Title: Bos taurus RFC4, Replication factor C (Activator 1) 4, 37kDa

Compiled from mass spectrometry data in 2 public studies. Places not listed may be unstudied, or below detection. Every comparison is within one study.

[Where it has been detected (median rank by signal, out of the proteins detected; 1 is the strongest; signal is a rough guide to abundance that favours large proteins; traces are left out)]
myoblasts  #1800 of 4800 (1 study)
MDBK cells  #1600 of 3100 (1 study)
MDBK cells (Bos taurus with Caprine alphaherpesvirus 1)  #1600 of 3100 (1 study)

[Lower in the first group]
conventional differentiation medium vs undifferentiated myoblasts in myoblast medium, in primary bovine myoblast lines derived from skeletal muscle and expanded in culture: 2.5-fold (n=2)